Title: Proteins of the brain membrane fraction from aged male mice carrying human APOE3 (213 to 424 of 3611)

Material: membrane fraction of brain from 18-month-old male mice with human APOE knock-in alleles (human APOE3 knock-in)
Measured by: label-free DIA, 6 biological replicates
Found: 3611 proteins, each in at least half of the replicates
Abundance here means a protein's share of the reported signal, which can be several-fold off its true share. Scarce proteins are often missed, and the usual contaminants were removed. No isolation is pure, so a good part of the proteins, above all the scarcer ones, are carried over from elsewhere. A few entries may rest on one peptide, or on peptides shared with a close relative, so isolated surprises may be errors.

gene	description	abundance (ppm)	detected_in	usual_location
Ndufa12	NADH dehydrogenase [ubiquinone] 1 alpha subcomplex subunit 12	770	6/6	mitochondrion
Cisd1	CDGSH iron-sulfur domain-containing protein 1	760	6/6	mitochondrion
Hnrnpk	Heterogeneous nuclear ribonucleoprotein K	760	6/6	cytoplasm and nucleus
Uqcr10	Cytochrome b-c1 complex subunit 9	760	6/6	mitochondrion
H1-5	Histone H1.5	760	6/6	nucleus and chromosome
Hspa9	Stress-70 protein, mitochondrial	750	6/6	mitochondrion and nucleus
Add2	Beta-adducin	750	6/6	cytoplasm and cytoskeleton
Actn1	Alpha-actinin-1	750	6/6	cytoplasm and cytoskeleton
Tpi1	Triosephosphate isomerase	750	6/6	cytoplasm
Ndufb6	NADH dehydrogenase [ubiquinone] 1 beta subcomplex subunit 6	750	6/6	mitochondrion
Pllp	Plasmolipin	740	6/6	membrane and cell membrane
Phb2	Prohibitin-2	730	6/6	mitochondrion and cytoplasm
Sv2a	Synaptic vesicle glycoprotein 2A	730	6/6	presynapse and cytoplasmic vesicle
Pgk1	Phosphoglycerate kinase 1	730	6/6	cytoplasm and cytosol
Nfasc	Neurofascin	730	6/6	cell membrane
Cyb5b	Cytochrome b5 type B	720	6/6	mitochondrion
Tnr	Tenascin-R	720	6/6	secreted and extracellular space
Ap2b1	AP-2 complex subunit beta	720	6/6	cell membrane and membrane
Acot7	Cytosolic acyl coenzyme A thioester hydrolase	720	6/6	cytoplasm and cytosol
Ndufb11	NADH dehydrogenase [ubiquinone] 1 beta subcomplex subunit 11, mitochondrial	710	6/6	mitochondrion
Pgrmc1	Membrane-associated progesterone receptor component 1	710	6/6	microsome membrane and endoplasmic reticulum
Septin5	Septin-5	710	6/6	cytoplasm and cytoskeleton
Septin3	Neuronal-specific septin-3	700	6/6	cytoplasm and cytoskeleton
Slc9a1	Sodium/hydrogen exchanger 1	700	6/6	cell membrane and basolateral cell membrane
Ndufb8	NADH dehydrogenase [ubiquinone] 1 beta subcomplex subunit 8, mitochondrial	700	6/6	mitochondrion
Rab5a	Ras-related protein Rab-5A	700	6/6	cell membrane and early endosome membrane
Vapa	Vesicle-associated membrane protein-associated protein A	690	6/6	endoplasmic reticulum and cell membrane
Bin1	Myc box-dependent-interacting protein 1	690	6/6	nucleus and cytoplasm
Atp2b4	Plasma membrane calcium-transporting ATPase 4	680	6/6	membrane and cell projection
H2ac21	Histone H2A type 2-B	680	6/6	nucleus and chromosome
Ndufs2	NADH dehydrogenase [ubiquinone] iron-sulfur protein 2, mitochondrial	680	6/6	mitochondrion
Sncb	Beta-synuclein	670	6/6	cytoplasm
Atp5me	ATP synthase F(0) complex subunit e, mitochondrial	670	6/6	mitochondrion
Arhgdia	Rho GDP-dissociation inhibitor 1	670	6/6	cytoplasm
Ndufv1	NADH dehydrogenase [ubiquinone] flavoprotein 1, mitochondrial	660	6/6	mitochondrion
Slc4a4	Electrogenic sodium bicarbonate cotransporter 1	660	6/6	basolateral cell membrane and cell membrane
Gja1	Gap junction alpha-1 protein	660	6/6	cell membrane and cell junction
Tmod2	Tropomodulin-2	660	6/6	cytoplasm and cytoskeleton
Napg	Gamma-soluble NSF attachment protein	650	6/6	membrane and Golgi
Eef1d	Elongation factor 1-delta	640	6/6	nucleus
Plpp3	Phospholipid phosphatase 3	640	6/6	cell membrane and basolateral cell membrane
Atp5pf	ATP synthase peripheral stalk subunit F6, mitochondrial	640	6/6	mitochondrion
Idh3g	Isocitrate dehydrogenase [NAD] subunit gamma 1, mitochondrial	630	6/6	mitochondrion
Capzb	F-actin-capping protein subunit beta	630	6/6	cytoplasm and cytoskeleton
Map1lc3b	Microtubule-associated protein 1 light chain 3 beta	630	6/6	cytoplasmic vesicle and autophagosome membrane
Auh	Methylglutaconyl-CoA hydratase, mitochondrial	630	6/6	mitochondrion
Igsf8	Immunoglobulin superfamily member 8	620	6/6	cell membrane
Sv2b	Synaptic vesicle glycoprotein 2B	620	6/6	cytoplasmic vesicle and secretory vesicle
Amph	Amphiphysin	620	6/6	cytoplasmic vesicle and secretory vesicle
Rap1b	Ras-related protein Rap-1b	620	6/6	cell membrane and cytoplasm
Cplx1	Complexin-1	620	6/6	cytoplasm and cytosol
Trio	Triple functional domain protein	620	6/6	cytoplasm and cell projection
Tufm	Elongation factor Tu, mitochondrial	620	6/6	mitochondrion
Atp1b3	Sodium/potassium-transporting ATPase subunit beta-3	610	6/6	apical cell membrane and basolateral cell membrane
Atp5mk	ATP synthase F(0) complex subunit k, mitochondrial	610	6/6	mitochondrion
Prdx3	Thioredoxin-dependent peroxide reductase, mitochondrial	610	6/6	mitochondrion and cytoplasm
Hadha	Trifunctional enzyme subunit alpha, mitochondrial	610	6/6	mitochondrion
Suclg1	Succinate--CoA ligase [ADP/GDP-forming] subunit alpha, mitochondrial	610	6/6	mitochondrion
Gpd2	Glycerol-3-phosphate dehydrogenase, mitochondrial	610	6/6	mitochondrion
Add1	Alpha-adducin	610	6/6	cytoplasm and cytoskeleton
Atp12a	Potassium-transporting ATPase alpha chain 2	610	6/6	apical cell membrane
Map1a	Microtubule-associated protein 1A	600	6/6	cytoplasm and cytoskeleton
Apoo	MICOS complex subunit Mic26	600	6/6	mitochondrion and endoplasmic reticulum
Map1b	Microtubule-associated protein 1B	600	6/6	cytoplasm and cytoskeleton
Ap2a2	AP-2 complex subunit alpha-2	600	6/6	cell membrane and membrane
Hspa13	Heat shock 70 kDa protein 13	600	3/6	microsome and endoplasmic reticulum
Crmp1	Dihydropyrimidinase-related protein 1	600	6/6	cytoplasm and cytoskeleton
Gls	Glutaminase kidney isoform, mitochondrial	600	6/6	mitochondrion and cytoplasm
Pcbp1	Poly(rC)-binding protein 1	600	6/6	nucleus and cytoplasm
Acat1	Acetyl-CoA acetyltransferase, mitochondrial	600	6/6	mitochondrion
Hnrnpa1	Heterogeneous nuclear ribonucleoprotein A1	590	6/6	nucleus and cytoplasm
Rala	Ras-related protein Ral-A	590	6/6	cell membrane and cleavage furrow
Arpc4	Actin-related protein 2/3 complex subunit 4	590	6/6	cytoplasm and cytoskeleton
Stx1a	Syntaxin-1A	590	6/6	cytoplasmic vesicle and secretory vesicle
Pfn2	Profilin-2	590	6/6	cytoplasm and cytoskeleton
Ndufs4	NADH dehydrogenase [ubiquinone] iron-sulfur protein 4, mitochondrial	580	6/6	mitochondrion
Tmem65	Transmembrane protein 65	580	6/6	cell membrane and mitochondrion
Hsp90aa1	Heat shock protein HSP 90-alpha	580	6/6	nucleus and cytoplasm
Fscn1	Fascin	580	6/6	cytoplasm and cytosol
Cox6c	Cytochrome c oxidase subunit 6C	580	6/6	mitochondrion
Dpp6	A-type potassium channel modulatory protein DPP6	570	6/6	cell membrane
Nipsnap1	Protein NipSnap homolog 1	570	6/6	mitochondrion
Ndrg2	Protein NDRG2	570	6/6	cytoplasm and perinuclear region
Cfl1	Cofilin-1	570	6/6	nucleus and cytoplasm
Negr1	Neuronal growth regulator 1	570	6/6	cell membrane
Hnrnpu	Heterogeneous nuclear ribonucleoprotein U	560	6/6	nucleus and chromosome
Srsf3	Serine/arginine-rich splicing factor 3	560	6/6	nucleus and cytoplasm
Lsamp	Limbic system-associated membrane protein	560	6/6	cell membrane
Gdi1	Rab GDP dissociation inhibitor alpha	550	6/6	cytoplasm and Golgi
Ppp2ca	Serine/threonine-protein phosphatase 2A catalytic subunit alpha isoform	550	6/6	cytoplasm and nucleus
Epb41l3	Band 4.1-like protein 3	550	6/6	cytoplasm and cytoskeleton
Atp6v1h	V-type proton ATPase subunit H	550	6/6	cytoplasmic vesicle and clathrin-coated vesicle membrane
Rab14	Ras-related protein Rab-14	540	6/6	recycling endosome and early endosome membrane
Prdx1	Peroxiredoxin-1	540	6/6	cytoplasm
Plec	Plectin	540	6/6	cytoplasm and cytoskeleton
Arglu1	Arginine and glutamate-rich protein 1	540	3/6	nucleus and chromosome
Rab2a	Ras-related protein Rab-2A	540	6/6	endoplasmic reticulum and melanosome
Syngap1	Ras/Rap GTPase-activating protein SynGAP	530	6/6	membrane and synapse
Tagln3	Transgelin-3	530	6/6	
Mtnd5	NADH-ubiquinone oxidoreductase chain 5	530	6/6	mitochondrion
Gap43	Neuromodulin	530	6/6	cell membrane and cell projection
Tomm70	Mitochondrial import receptor subunit TOM70	530	6/6	mitochondrion
Snap91	Clathrin coat assembly protein AP180	530	6/6	cell membrane and membrane
Slc2a1	Solute carrier family 2, facilitated glucose transporter member 1	520	6/6	cell membrane and photoreceptor inner segment
Ap2s1	AP-2 complex subunit sigma	520	6/6	cell membrane and membrane
Aldh5a1	Succinate-semialdehyde dehydrogenase, mitochondrial	520	6/6	mitochondrion
Gnaz	Guanine nucleotide-binding protein G(z) subunit alpha	520	6/6	membrane
Ndufb4	NADH dehydrogenase [ubiquinone] 1 beta subcomplex subunit 4	520	6/6	mitochondrion
Atp6v1b1	V-type proton ATPase subunit B, kidney isoform	510	6/6	apical cell membrane and basolateral cell membrane
Uqcrq	Cytochrome b-c1 complex subunit 8	510	6/6	mitochondrion
Gnaq	Guanine nucleotide-binding protein G(q) subunit alpha	510	6/6	cell membrane and Golgi
Ndufs8	NADH dehydrogenase [ubiquinone] iron-sulfur protein 8, mitochondrial	510	6/6	mitochondrion
Prdx2	Peroxiredoxin-2	510	6/6	cytoplasm
Hsp90b1	Endoplasmin	510	6/6	endoplasmic reticulum and sarcoplasmic reticulum lumen
Cycs	Cytochrome c, somatic	510	6/6	mitochondrion
Ndufa2	NADH dehydrogenase [ubiquinone] 1 alpha subcomplex subunit 2	500	6/6	mitochondrion
Ak1	Adenylate kinase isoenzyme 1	500	6/6	cytoplasm
Slc25a22	Mitochondrial glutamate carrier 1	500	6/6	mitochondrion
Septin6	Septin-6	500	6/6	cytoplasm and cytoskeleton
Ndufa7	NADH dehydrogenase [ubiquinone] 1 alpha subcomplex subunit 7	500	6/6	mitochondrion
Dpysl3	Dihydropyrimidinase-related protein 3	500	6/6	cytoplasm and cell projection
Sod1	Superoxide dismutase [Cu-Zn]	500	6/6	cytoplasm and nucleus
Slc8a2	Sodium/calcium exchanger 2	500	6/6	cell membrane and basolateral cell membrane
Mtch2	Mitochondrial carrier homolog 2	500	6/6	mitochondrion
Ddx5	Probable ATP-dependent RNA helicase DDX5	490	6/6	nucleus and nucleolus
Syt2	Synaptotagmin-2	490	6/6	cytoplasmic vesicle and secretory vesicle
Prkcg	Protein kinase C gamma type	490	6/6	cytoplasm and perinuclear region
Camk2d	Calcium/calmodulin-dependent protein kinase type II subunit delta	490	6/6	cell membrane and sarcolemma
Palm	Paralemmin-1	490	6/6	cell membrane and cell projection
Hspa12a	Heat shock 70 kDa protein 12A	490	6/6	cytoplasm and nucleus
Atp2a2	Sarcoplasmic/endoplasmic reticulum calcium ATPase 2	480	6/6	endoplasmic reticulum and sarcoplasmic reticulum membrane
Sucla2	Succinate--CoA ligase [ADP-forming] subunit beta, mitochondrial	480	6/6	mitochondrion
Ahcyl1	S-adenosylhomocysteine hydrolase-like protein 1	480	6/6	endoplasmic reticulum and cytoplasm
Hnrnpd	Heterogeneous nuclear ribonucleoprotein D0	480	6/6	nucleus and cytoplasm
Rab7a	Ras-related protein Rab-7a	480	6/6	cytoplasmic vesicle and phagosome membrane
Ca2	Carbonic anhydrase 2	480	6/6	cytoplasm and cell membrane
Gstp1	Glutathione S-transferase P 1	470	6/6	cytoplasm and mitochondrion
Cdc42	Cell division control protein 42 homolog	470	6/6	cell membrane and midbody
Napa	Alpha-soluble NSF attachment protein	470	6/6	cell membrane
Fus	RNA-binding protein FUS	470	6/6	nucleus
Dlg4	Disks large homolog 4	470	6/6	cell membrane and postsynaptic density
Myo5a	Unconventional myosin-Va	460	6/6	
Dync1h1	Cytoplasmic dynein 1 heavy chain 1	460	6/6	cytoplasm and cytoskeleton
Kcna1	Potassium voltage-gated channel subfamily A member 1	460	6/6	cell membrane and cell projection
Lgi1	Leucine-rich glioma-inactivated protein 1	460	6/6	secreted and synapse
Kras	GTPase KRas	460	6/6	cell membrane and endomembrane system
Sirpa	Tyrosine-protein phosphatase non-receptor type substrate 1	450	6/6	membrane
Opalin	Opalin	450	6/6	cell membrane
Cadm2	Cell adhesion molecule 2	450	6/6	cell membrane and synapse
Slc25a13	Electrogenic aspartate/glutamate antiporter SLC25A13, mitochondrial	450	6/6	mitochondrion
Atp1a4	Sodium/potassium-transporting ATPase subunit alpha-4	450	6/6	cell membrane
Mtatp8	ATP synthase F(0) complex subunit 8	450	6/6	mitochondrion
Skt	Sickle tail protein	450	6/6	cytoplasm and cytoskeleton
Uchl1	Ubiquitin carboxyl-terminal hydrolase isozyme L1	450	6/6	cytoplasm and endoplasmic reticulum
Matr3	Matrin-3	440	6/6	nucleus
Ndufa11	NADH dehydrogenase [ubiquinone] 1 alpha subcomplex subunit 11	440	6/6	mitochondrion
Ppp2r1a	Serine/threonine-protein phosphatase 2A 65 kDa regulatory subunit A alpha isoform	440	6/6	cytoplasm and nucleus
Ndufa6	NADH dehydrogenase [ubiquinone] 1 alpha subcomplex subunit 6	440	6/6	mitochondrion
Ezr	Ezrin	440	6/6	apical cell membrane and cell projection
Calb1	Calbindin	440	6/6	
Uqcrh	Cytochrome b-c1 complex subunit 6, mitochondrial	440	6/6	mitochondrion
Arf3	ADP-ribosylation factor 3	440	6/6	Golgi and cytoplasm
Psd	PH and SEC7 domain-containing protein 1	430	6/6	cell membrane and cell projection
Gstm1	Glutathione S-transferase Mu 1	430	6/6	cytoplasm
Atp6v1c1	V-type proton ATPase subunit C 1	430	6/6	cytoplasmic vesicle and secretory vesicle
Sfxn5	Sideroflexin-5	430	6/6	mitochondrion
Oxct1	Succinyl-CoA:3-ketoacid coenzyme A transferase 1, mitochondrial	430	6/6	mitochondrion
Hp1bp3	Heterochromatin protein 1-binding protein 3	420	6/6	nucleus and chromosome
Map2	Microtubule-associated protein 2	420	6/6	cytoplasm and cytoskeleton
Calr	Calreticulin	420	6/6	endoplasmic reticulum and cytoplasm
Septin8	Septin-8	420	6/6	cytoplasm and cytoskeleton
Hadhb	Trifunctional enzyme subunit beta, mitochondrial	420	6/6	mitochondrion and endoplasmic reticulum
Cplx2	Complexin-2	420	6/6	cytoplasm and cytosol
Acaa1a	3-ketoacyl-CoA thiolase A, peroxisomal	420	6/6	peroxisome
Wdr1	WD repeat-containing protein 1	420	6/6	cytoplasm and cytoskeleton
Camk2g	Calcium/calmodulin-dependent protein kinase type II subunit gamma	420	6/6	sarcoplasmic reticulum membrane
Ndufb9	NADH dehydrogenase [ubiquinone] 1 beta subcomplex subunit 9	420	6/6	mitochondrion
Rab3c	Ras-related protein Rab-3C	410	6/6	cell membrane
Bsn	Protein bassoon	410	6/6	cytoplasm and presynaptic active zone
Prkar2b	cAMP-dependent protein kinase type II-beta regulatory subunit	410	6/6	cytoplasm and cell membrane
Cd81	CD81 antigen	410	6/6	cell membrane and basolateral cell membrane
Hspa5	Endoplasmic reticulum chaperone BiP	410	6/6	endoplasmic reticulum and melanosome
Nipsnap2	Protein NipSnap homolog 2	410	6/6	mitochondrion and cytoplasm
Ndufs6	NADH dehydrogenase [ubiquinone] iron-sulfur protein 6, mitochondrial	410	6/6	mitochondrion
Pfkm	ATP-dependent 6-phosphofructokinase, muscle type	410	6/6	cytoplasm and cell projection
Canx	Calnexin	400	6/6	endoplasmic reticulum and mitochondrion
Fkbp2	Peptidyl-prolyl cis-trans isomerase FKBP2	400	6/6	endoplasmic reticulum
Ptprz1	Receptor-type tyrosine-protein phosphatase zeta	400	6/6	cell membrane and secreted
Gna11	Guanine nucleotide-binding protein subunit alpha-11	400	6/6	cell membrane and cytoplasm
Phf24	PHD finger protein 24	400	6/6	
Arf5	ADP-ribosylation factor 5	400	6/6	Golgi and cytoplasm
Hspa2	Heat shock-related 70 kDa protein 2	390	6/6	cytoplasm and cytoskeleton
Myh10	Myosin-10	390	6/6	cell projection and lamellipodium
Sfxn1	Sideroflexin-1	390	6/6	mitochondrion
Vat1	Synaptic vesicle membrane protein VAT-1 homolog	390	6/6	cytoplasm and mitochondrion
Crym	Ketimine reductase mu-crystallin	390	6/6	cytoplasm
Qdpr	Dihydropteridine reductase	390	6/6	
Cand1	Cullin-associated NEDD8-dissociated protein 1	390	6/6	cytoplasm and nucleus
Ndufa1	NADH dehydrogenase [ubiquinone] 1 alpha subcomplex subunit 1	390	6/6	mitochondrion
Ube2n	Ubiquitin-conjugating enzyme E2 N	390	6/6	nucleus and cytoplasm
Actr3	Actin-related protein 3	390	6/6	cytoplasm and cytoskeleton
Opa1	Dynamin-like GTPase OPA1, mitochondrial	380	6/6	mitochondrion
Gpi	Glucose-6-phosphate isomerase	380	6/6	cytoplasm and secreted
Letm1	Mitochondrial proton/calcium exchanger protein	380	6/6	mitochondrion
Baiap2	BAR/IMD domain-containing adapter protein 2	380	6/6	cytoplasm and membrane
Ndufb3	NADH dehydrogenase [ubiquinone] 1 beta subcomplex subunit 3	380	6/6	mitochondrion
Ctnnd2	Catenin delta-2	380	6/6	nucleus and cell junction
Cadm4	Cell adhesion molecule 4	380	6/6	membrane
Rab11b	Ras-related protein Rab-11B	370	6/6	recycling endosome membrane and cytoplasmic vesicle
Pbp2	Phosphatidylethanolamine-binding protein 2	370	6/6	cytoplasm
Endod1	Endonuclease domain-containing 1 protein	370	6/6	secreted
Myl4	Myosin light chain 4	370	6/6	